## Diet reversal in high-fat, streptozotocin-treated mice: sciatic nerve lipids at 24 weeks

Male C57BL/6 mice were fed a 60% fat diet from 5 weeks of age and given streptozotocin at 12 weeks. Streptozotocin is a toxin that destroys insulin-producing pancreatic beta cells, and combined with high-fat feeding it models type 2 diabetes. At 16 weeks half the mice were switched to a 10% fat diet, and sciatic nerves from both groups were analysed at 24 weeks by negative-ion lipidomics.

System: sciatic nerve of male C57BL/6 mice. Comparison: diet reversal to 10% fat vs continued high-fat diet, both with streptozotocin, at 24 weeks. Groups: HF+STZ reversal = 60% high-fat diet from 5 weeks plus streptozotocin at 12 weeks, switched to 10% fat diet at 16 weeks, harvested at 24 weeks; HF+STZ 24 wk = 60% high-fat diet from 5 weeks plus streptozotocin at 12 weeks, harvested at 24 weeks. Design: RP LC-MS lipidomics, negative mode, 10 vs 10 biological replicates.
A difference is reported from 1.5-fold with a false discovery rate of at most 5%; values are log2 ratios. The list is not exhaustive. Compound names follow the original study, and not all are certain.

Of 318 compounds compared, none was higher and 1 lower in “HF+STZ reversal” than in “HF+STZ 24 wk”.

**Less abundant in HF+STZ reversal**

| Compound | Log2 ratio | Replicates agreeing |
| --- | --- | --- |
| FA 20:2 | -0.7 | 10/10 |

Free eicosadienoic acid (FA 20:2), an elongation product of linoleic acid, is 1.7-fold lower after the switch to low-fat food.